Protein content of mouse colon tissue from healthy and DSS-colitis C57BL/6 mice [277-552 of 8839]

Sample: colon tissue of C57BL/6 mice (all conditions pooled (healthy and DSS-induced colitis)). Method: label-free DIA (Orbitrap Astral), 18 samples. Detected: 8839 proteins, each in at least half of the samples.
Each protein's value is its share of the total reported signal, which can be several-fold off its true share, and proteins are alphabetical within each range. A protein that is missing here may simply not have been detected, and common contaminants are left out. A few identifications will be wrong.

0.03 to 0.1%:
- Abca3 [Q8R420]
- Abracl [Q4KML4]
- Acadl [P51174]
- Acads [Q07417]
- Acly [Q91V92]
- Aco1 [P28271]
- Actr2 [P61161]
- Actr3 [Q99JY9]
- Afg2a [Q3UMC0]
- Ak3 [Q9WTP7]
- Akap12 [Q9WTQ5]
- Akr1a1 [Q9JII6]
- Akr1b1 [P45376]
- Akr1c13 [Q8VC28]
- Aldh1b1 [Q9CZS1]
- Anp32a [O35381]
- Anxa1 [P10107]
- Anxa11 [P97384]
- Anxa3 [O35639]
- Aoc3 [O70423]
- Ap1b1 [O35643]
- Apoa1 [Q00623]
- Arcn1 [Q5XJY5]
- Arpc1b [Q9WV32]
- Arpc5 [Q9CPW4]
- Aspn [Q99MQ4]
- Atic [Q9CWJ9]
- Atp5if1 [O35143]
- Atp5me [Q06185]
- Atp5mf [P56135]
- Bgn [P28653]
- Bsg [P18572]
- Canx [P35564]
- Cap1 [P40124]
- Capza2 [P47754]
- Cav1 [P49817]
- Cbr1 [P48758]
- Cc2d1b [Q8BRN9]
- Ccdc25 [Q78PG9]
- Cct2 [P80314]
- Cct6a [P80317]
- Cdh17 [Q9R100]
- Cfl2 [P45591]
- Cgas [Q8C6L5]
- Cmas [Q99KK2]
- Cndp2 [Q9D1A2]
- Col12a1 [Q60847]
- Col1a1 [P11087]
- Col1a2 [Q01149]
- Copa [Q8CIE6]
- Copb2 [O55029]
- Coro1a [O89053]
- Coro1c [Q9WUM4]
- Cotl1 [Q9CQI6]
- Cox6c [Q9CPQ1]
- Cox7a2 [P48771]
- Cox7c [P17665]
- Crip1 [P63254]
- Ctsb [P10605]
- Ctsd [P18242]
- Cyb5b [Q9CQX2]
- Cyb5r3 [Q9DCN2]
- Cyc1 [Q9D0M3]
- Cycs [P62897]
- Dbi [P31786]
- Dcn [P28654]
- Ddost [O54734]
- Ddt [O35215]
- Ddx39b [Q9Z1N5]
- Ddx5 [Q61656]
- Decr1 [Q9CQ62]
- Dld [O08749]
- Dnaja2 [Q9QYJ0]
- Dnpep [Q9Z2W0]
- Dnttip2 [Q8R2M2]
- Dpt [Q9QZZ6]
- Dpysl3 [Q62188]
- Dync1h1 [Q9JHU4]
- Echs1 [Q8BH95]
- Eef1b [O70251]
- Eef1g [Q9D8N0]
- Eftud2 [O08810]
- Eif2s1 [Q6ZWX6]
- Eif6 [O55135]
- Epcam [Q99JW5]
- Eprs1 [Q8CGC7]
- Esd [Q9R0P3]
- Etfa [Q99LC5]
- Etfb [Q9DCW4]
- Ezr [P26040]
- Fabp4 [P04117]
- Fam3a [Q9D8T0]
- Fam3d [P97805]
- Fasn [P19096]
- Fau [P62862]
- Fkbp4 [P30416]
- Fus [P56959]
- Fzd1 [O70421]
- Ganab [Q8BHN3]
- Gars1 [Q9CZD3]
- Gcn1 [E9PVA8]
- Gdi2 [Q61598]
- Glo1 [Q9CPU0]
- Glud1 [P26443]
- Glul [P15105]
- Gnb2 [P62880]
- Golm1 [Q91XA2]
- Gpx2 [Q9JHC0]
- Gsr [P47791]
- Gstm3 [P19639]
- H1-2 [P15864]
- H2-D1 [P01899]
- H2-K1 [P01901]
- Hadha [Q8BMS1]
- Hdhd5 [Q91WM2]
- Hk2 [O08528]
- Hm13 [Q9D8V0]
- Hmgb2 [P30681]
- Hmgcs2 [P54869]
- Hnrnpc [Q9Z204]
- Hnrnph1 [O35737]
- Hnrnpm [Q9D0E1]
- Hnrnpul2 [Q00PI9]
- Hook2 [Q7TMK6]
- Hpx [Q91X72]
- Hsd11b2 [P51661]
- Hsp90aa1 [P07901]
- Hspa1b [P17879]
- Hspg2 [Q05793]
- Idh2 [P54071]
- Igkc [P01837]
- Ilk [O55222]
- Iqgap1 [Q9JKF1]
- Itgb1 [P09055]
- Jchain [P01592]
- Kiaa1671 [Q8BRV5]
- Kpnb1 [P70168]
- Krt7 [Q9DCV7]
- Lamc1 [P02468]
- Lap3 [Q9CPY7]
- Lman2 [Q9DBH5]
- Macroh2a1 [Q9QZQ8]
- Mapk15 [Q80Y86]
- Mppe1 [Q80XL7]
- Msn [P26041]
- Mtarc2 [Q922Q1]
- Mvp [Q9EQK5]
- Myh10 [Q61879]
- Myh14 [Q6URW6]
- Myl9 [Q9CQ19]
- Nars1 [Q8BP47]
- Nat10 [Q8K224]
- Ndufa10 [Q99LC3]
- Ndufs1 [Q91VD9]
- Nme1 [P15532]
- Npm1 [Q61937]
- Nup85 [Q8R480]
- Oat [P29758]
- Ogdh [Q60597]
- Ogn [Q62000]
- P01878, Ig alpha chain C region
- Pa2g4 [P50580]
- Pabpc1 [P29341]
- Pafah1b3 [Q61205]
- Palld [Q9ET54]
- Park7 [Q99LX0]
- Parp4 [E9PYK3]
- Pdha1 [P35486]
- Pdia4 [P08003]
- Pdlim3 [O70209]
- Pgm2 [Q7TSV4]
- Pgm5 [Q8BZF8]
- Pgp [Q8CHP8]
- Phb1 [P67778]
- Phb2 [O35129]
- Pigr [O70570]
- Pls1 [Q3V0K9]
- Pmm2 [Q9Z2M7]
- Pnp [P23492]
- Ppp1cc [P63087]
- Prdx3 [P20108]
- Prdx5 [P99029]
- Prelp [Q9JK53]
- Prkcsh [O08795]
- Prxl2b [Q9DB60]
- Psma3 [O70435]
- Psma4 [Q9R1P0]
- Psma6 [Q9QUM9]
- Psmb10 [O35955]
- Psmb2 [Q9R1P3]
- Psmb3 [Q9R1P1]
- Psmb8 [P28063]
- Psme1 [P97371]
- Ptbp1 [P17225]
- Ptges3 [Q9R0Q7]
- Ptms [Q9D0J8]
- Pycard [Q9EPB4]
- Pygb [Q8CI94]
- Pygm [Q9WUB3]
- Rab1a [P62821]
- Rab5a [Q9CQD1]
- Rab5c [P35278]
- Rpl10 [Q6ZWV3]
- Rpl10a [P53026]
- Rpl11 [Q9CXW4]
- Rpl18a [P62717]
- Rpl26 [P61255]
- Rpl28 [P41105]
- Rpl3 [P27659]
- Rpl30 [P62889]
- Rpl32 [P62911]
- Rpl34 [Q9D1R9]
- Rpl35 [Q6ZWV7]
- Rpl35a [O55142]
- Rpl36a [P83882]
- Rpl37a [P61514]
- Rpl38 [Q9JJI8]
- Rpl5 [P47962]
- Rpl8 [P62918]
- Rpl9 [P51410]
- Rpn2 [Q9DBG6]
- Rps26 [P62855]
- Rps27l [Q6ZWY3]
- Rps28 [P62858]
- Rras [P10833]
- Rrbp1 [Q99PL5]
- Rsu1 [Q01730]
- S100a10 [P08207]
- S100a11 [P50543]
- Scp2 [P32020]
- Sdha [Q8K2B3]
- Sdhb [Q9CQA3]
- Sec61a1 [P61620]
- Selenbp1 [P17563]
- Serpina1a [P07758]
- Serpinb1a [Q9D154]
- Sfn [O70456]
- Sfpq [Q8VIJ6]
- Smtn [Q921U8]
- Snrpd3 [P62320]
- Sorbs1 [Q62417]
- Sptan1 [P16546]
- Sptbn1 [Q62261]
- Srsf1 [Q6PDM2]
- Srsf2 [Q62093]
- Srsf4 [Q8VE97]
- Srsf7 [Q8BL97]
- Ssr1 [Q9CY50]
- St6galnac6 [Q9JM95]
- Suclg1 [Q9WUM5]
- Suclg2 [Q9Z2I8]
- Synm [Q70IV5]
- Tgfbi [P82198]
- Tm9sf4 [Q8BH24]
- Tmpo [Q61033]
- Tpt1 [P63028]
- Trap1 [Q9CQN1]
- Tspan8 [Q8R3G9]
- Tuba4a [P68368]
- Tubb2a [Q7TMM9]
- Tubb5 [P99024]
- Tufm [Q8BFR5]
- Uba1 [Q02053]
- Ube2l3 [P68037]
- Ube2v1 [Q9CZY3]
- Ugp2 [Q91ZJ5]
- Uqcr10 [Q8R1I1]
- Uqcrq [Q9CQ69]
- Vat1 [Q62465]
- Vdac3 [Q60931]
- Wars1 [P32921]
- Wfs1 [P56695]
- Yars1 [Q91WQ3]
- Ybx1 [P62960]
- Ywhag [P61982]
- Ywhah [P68510]